# Rattus norvegicus Cyclin-dependent kinase 2-associated protein (Cdk2ap1)

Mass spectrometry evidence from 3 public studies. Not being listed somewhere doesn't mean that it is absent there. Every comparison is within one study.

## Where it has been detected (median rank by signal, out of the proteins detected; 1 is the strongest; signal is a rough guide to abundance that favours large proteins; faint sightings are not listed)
INS-1 cells: #3200 of 4600 (1 study)
INS-1E cells: #6400 of 10000 (1 study)

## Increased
bile acid diet (1% w/w, 10 days) vs control diet — colonic epithelial cells isolated from male Wistar Munich rats — 1.4x (n=5)